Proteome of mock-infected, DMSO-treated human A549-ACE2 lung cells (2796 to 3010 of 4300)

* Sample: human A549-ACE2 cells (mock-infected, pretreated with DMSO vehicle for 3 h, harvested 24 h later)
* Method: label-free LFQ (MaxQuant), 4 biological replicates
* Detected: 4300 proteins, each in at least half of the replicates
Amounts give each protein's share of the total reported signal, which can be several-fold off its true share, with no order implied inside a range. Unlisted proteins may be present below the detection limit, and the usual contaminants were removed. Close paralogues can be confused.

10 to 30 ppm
ACOX3; ACYP1; ADGRG1; ADISSP; ADPRS; AIDA; ALG13; ANAPC1; ARHGAP12; ARL6IP4; ARMC1; ASF1A; ASH2L; B3GAT3.
BRCC3; BRK1; BUD31; C17orf75; CACNA2D1; CASK; CASP7; CBFB; CBX1; CCDC137; CCDC25; CCDC86; CCNT1; CDK5.
CDK9; CDKN2AIP; CDKN2AIPNL; CHCHD6; CHD8; CISD1; CLCC1; CMAS; COIL; COMMD7; CSK; CUTC; CWC27; DCAF1.
DCBLD2; DCK; DCTN6; DDI2; DDX20; DHX37; DHX38; DHX8; DIAPH2; DIMT1; DLG1; DPF2; DYNLT1; EDC3.
EIF4EBP1; EPS15; EXOSC7; FAH; FAM91A1; FAM98A; FAT1; FERMT2; FNTA; GALK2; GINS1; GOLPH3; GOSR1; GPX8.
GRAMD1A; GSDME; GTF3C2; GTF3C5; HARS2; HMGN4; IMP4; IMPDH1; IQGAP2; IRF3; ITSN2; KIF2C; KRR1; KYAT3.
LANCL2; LPGAT1; LRSAM1; LYN; MAD1L1; MAN2A1; MAPK14; MAPRE2; MDC1; MDN1; MFAP1; MIX23; MLH1; MLYCD.
MRPL23; MRPL32; MRPL45; MRPL48; MRPL58; MRPS10; MRPS16; MRPS35; MRPS6; MSI2; MXRA7; NAA30; NDUFAB1; NEDD1.
NEDD4; NFKB2; NGDN; NOL9; NT5E; NUDT3; OSBPL8; P4HA2; PAPOLA; PAPSS1; PDE4D; PDS5B; PEG10; PELO.
PHF3; PHKB; PIK3R4; PLCB3; PLK1; POLA1; POLR1D; POLR3C; POLRMT; PPFIA1; PPFIBP1; PPIL3; PPL; PPP1R12C.
PPP2R5E; PPP4C; PPP6C; PPP6R1; PRAF2; PRAG1; PREB; PRKACB; PRNP; PRP4K; PSMG1; PTPN6; PWP2; PYCR3.
RAP1GAP; RBBP6; RBM6; RCOR1; RFC1; RNASEH2B; RNF13; RNF14; SDF4; SEC11A; SEC62; SEL1L; SF3B4; SF3B5.
SLC2A3/SLC2A14; SLC35F6; SLIT1; SMAP1; SMYD5; SNTB2; SNX9; SPAG5; SRA1; SREK1; SSNA1; SSR3; STRN3; STX4.
STX8; SYNRG; TAF10; TAOK1; TARS2; TBC1D23; TBC1D9B; TERF2; TIMM23/TIMM23B; TIMMDC1; TLE1/TLE4; TM9SF2; TMUB1; TOM1L1.
TOR4A; TRADD; TRIP10; TUBGCP2; TXNDC15; TXNRD2; UBE2H; UBE2Q1; UBE2R2; UBXN7; UTP4; VPS16; VPS33B; WASF2.
WDR82; XAB2; XPNPEP3; ZFYVE16; ZMYND8.